# Lipidome of mouse OT-I CD8+ T cells after 3 days of phosphoethanolamine versus control RPMI (rows 1–103 of 206)

Mouse OT-I CD8+ T cells were activated with SIINFEKL peptide and IL-2 and expanded in RPMI. For the 3 days before harvest on day 7, the medium was supplemented with phosphoethanolamine (pEtn) at a concentration matched to tumour interstitial fluid. pEtn is converted to CDP-ethanolamine and then combined with diacylglycerol or alkyl-acylglycerol to form PE.

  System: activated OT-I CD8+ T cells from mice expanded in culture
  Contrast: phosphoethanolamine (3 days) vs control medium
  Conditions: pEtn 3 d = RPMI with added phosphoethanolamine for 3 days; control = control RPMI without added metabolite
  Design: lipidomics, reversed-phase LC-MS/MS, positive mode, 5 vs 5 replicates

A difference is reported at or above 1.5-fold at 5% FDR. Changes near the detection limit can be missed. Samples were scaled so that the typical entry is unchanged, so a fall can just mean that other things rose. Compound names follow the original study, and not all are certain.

Of 376 compounds compared, 102 were higher and 104 lower in “pEtn 3 d” than in “control”.

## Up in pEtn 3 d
name,fold,consistent replicates
PE P-16:0_16:1,8.7×,5/5
SM 38:0;O2,7.3×,5/5
PE O-36:2,7×,5/5
SM 40:0;O2,6.6×,5/5
PE O-16:0_18:1,6.5×,5/5
SM 42:0;O2,6.2×,5/5
SM 42:2;O3,6.1×,5/5
SM 36:0;O2,5.8×,5/5
SM 41:1;O3,5.7×,5/5
PE O-36:1,5.7×,5/5
SM 39:1;O3,5.6×,5/5
SM 40:1;O3,5.5×,5/5
PE 16:0_16:1,5.2×,5/5
PE 16:1_18:1,5×,5/5
PE 18:1_18:1,4.8×,5/5
PE 24:0_18:1,4.6×,5/5
PE 17:1_18:1,4.5×,5/5
PE O-18:1_20:3,4.5×,5/5
MePC 42:2,4.3×,5/5
PE O-16:0_20:3,4.2×,5/5
PE P-18:1_20:2 or PE O-18:2_20:2,4.2×,5/5
PE O-18:0_20:3,4.1×,5/5
SM 42:1;O3,4×,5/5
TG 12:0_12:0_16:0,3.8×,5/5
LPE 18:1,3.7×,5/5
PE 18:1_18:2,3.6×,5/5
PE 16:0_18:1,3.5×,5/5
PE O-40:7,3.5×,5/5
PE 18:0_18:1,3.3×,5/5
SM 38:1;O2,3.2×,5/5
MePC 42:3,3.1×,5/5
PE 18:1_24:1,3.1×,5/5
PE P-18:1_18:1,3.1×,5/5
PE 18:0_18:2,3.1×,5/5
SM 32:0;O2,3.1×,5/5
SM 34:0;O2,3×,5/5
SM 36:3;O2,2.9×,5/5
MePC 40:1,2.9×,5/5
SM 42:1;O2,2.9×,5/5
PE 34:2,2.8×,5/5
SM 44:4;O2,2.8×,5/5
TG 18:0_24:0_18:1,2.7×,5/5
TG 16:0_18:1_15:2,2.7×,5/5
PE O-16:0_20:5,2.7×,5/5
PE O-18:2_18:2,2.6×,5/5
SM 44:2;O2,2.6×,5/5
TG 12:0_14:0_16:0,2.5×,5/5
TG 20:0_14:1_26:1,2.5×,5/5
PE O-38:1,2.3×,5/5
SM 40:1;O2,2.3×,5/5
TG 18:1_18:1_24:1,2.3×,5/5

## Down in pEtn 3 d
name,fold,consistent replicates
PE P-17:0_20:4,19×,5/5
PC O-38:4,16×,5/5
PC O-36:0,13×,5/5
PC O-18:3_22:5,9.9×,5/5
PC O-36:3,9.8×,5/5
PC O-36:4,8.8×,5/5
PC O-18:0_20:3,8.8×,5/5
PC O-18:1_20:4,8.7×,5/5
PC O-20:5_18:0,7.7×,5/5
PC O-18:0_22:5,7.6×,5/5
PC O-18:0_20:4,7.6×,5/5
PC O-40:4,7.3×,5/5
PC O-40:2,7×,5/5
DG 16:0_18:2,6.6×,5/5
PC O-18:3_18:0,6.6×,5/5
DG 16:0_20:3,6.4×,5/5
PC O-38:6,6.1×,5/5
PC O-17:0_18:1,5.9×,5/5
PC O-18:1_22:6,5.9×,5/5
PC O-18:0_16:0,5.8×,5/5
HexCer 18:2;O2/24:1,5.8×,5/5
PC O-38:1,5.7×,5/5
DG 17:0_18:1,5.7×,5/5
DG 14:0_16:0,5.6×,5/5
LPC O-16:0,5.6×,5/5
Hex2Cer 18:1;O2/16:0,5.5×,5/5
PC O-18:0_22:6,5.5×,5/5
PC O-16:0_18:2,5.4×,5/5
DG 17:1_18:1,5.3×,5/5
Cer 18:2;O/16:0,5.1×,5/5
Hex2Cer 18:1;O2/24:1,5×,5/5
PC O-33:0,4.9×,5/5
PC O-18:1_18:1,4.8×,5/5
TG O-5:0_16:0_12:1,4.6×,5/5
Hex2Cer 18:1;O2/22:0,4.6×,5/5
DG 18:0_18:2,4.6×,5/5
DG 16:0_22:5,4.3×,5/5
DG 16:1_18:1,4.3×,5/5
DG 18:1_18:2,4.3×,5/5
PC O-35:2,4.3×,5/5
PC O-29:1_11:0,4.3×,5/5
PC O-18:0_18:1,4.2×,5/5
PC O-16:0_16:0,4×,5/5
TG O-36:2_22:5,4×,5/5
DG 16:0_24:0,3.9×,5/5
SPB 18:1;O2,3.7×,5/5
PC O-34:1,3.7×,5/5
PC O-33:1,3.5×,5/5
TG O-11:0_22:6_19:0,3.5×,5/5
Cer 18:0;O/16:0,3.4×,5/5
SPB 18:2;O2,3.4×,5/5
TG O-18:0_16:0_22:6,3.3×,5/5

PE species, both ether-linked and diacyl, rise alongside several saturated and hydroxylated sphingomyelins. Ether-linked PC species and diacylglycerols fall strongly, with PE P-17:0_20:4 as a notable exception among PE species in falling nearly twentyfold.